RBD2 Rhomboid-type serine protease 2, Saccharomyces cerevisiae

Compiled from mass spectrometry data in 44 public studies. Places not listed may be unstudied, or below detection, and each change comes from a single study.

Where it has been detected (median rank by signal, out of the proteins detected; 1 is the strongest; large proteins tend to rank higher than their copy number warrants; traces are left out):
- cultured cells; no. 1400 of 3400 (38 studies, middle half 1200 to 1800)

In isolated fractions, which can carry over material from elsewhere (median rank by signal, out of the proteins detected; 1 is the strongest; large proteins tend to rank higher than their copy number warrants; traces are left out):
- cultured cells, 24,000 g pellet; no. 370 of 3400 (1 study)
- cultured cells, ER membranes, Rtn1 immunoisolation; no. 330 of 2300 (1 study)
- cultured cells, ER membranes, Elo3 immunoisolation; no. 340 of 2100 (1 study)
- cultured cells, 12,000 g pellet; no. 490 of 3600 (1 study)
- cultured cells, 78,000 g pellet; no. 640 of 2800 (1 study)

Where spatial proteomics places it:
- Golgi apparatus; yeast cells
- golgi apparatus; yeast cells

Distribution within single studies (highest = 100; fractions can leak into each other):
- fractions of cultured cells: carbonate-washed membranes 100, ER membranes, Rtn1 immunoisolation 55, crude membranes 46, whole 13
- fractions of cultured cells: 24,000 g pellet 100, 12,000 g pellet 79, 78,000 g pellet 39, 6,000 g pellet 33, down to cytosol 3

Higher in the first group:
- Saccharomyces cerevisiae cells grown on synthetic minimal glucose medium for 24 h; PMR1 deletion vs wild type: 1.3-fold (n=3)
- vacuoles isolated from Saccharomyces cerevisiae cells; vps1 deletion vs wild type: 2.8-fold (n=3)

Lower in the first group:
- Saccharomyces cerevisiae chemostat cultures at dilution rate 0.2 per hour; nitrogen limitation (C/N 50) vs carbon limitation: 1.4-fold (n=2)
- Saccharomyces cerevisiae cells; 37 °C for 60 min vs 25 °C, Hsf1-depleted Msn2/4-deleted cells: 1.6-fold (n=3)

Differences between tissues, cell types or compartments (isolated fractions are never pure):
- Saccharomyces cerevisiae cells expressing Elo3 bait grown in SCD complete medium; Elo3-isolated ER membranes vs whole cell lysate: 17-fold higher (n=3)
- Saccharomyces cerevisiae cells expressing Rtn1 bait grown in SCD complete medium; Rtn1-isolated ER membranes vs whole cell lysate: 17-fold higher (n=3)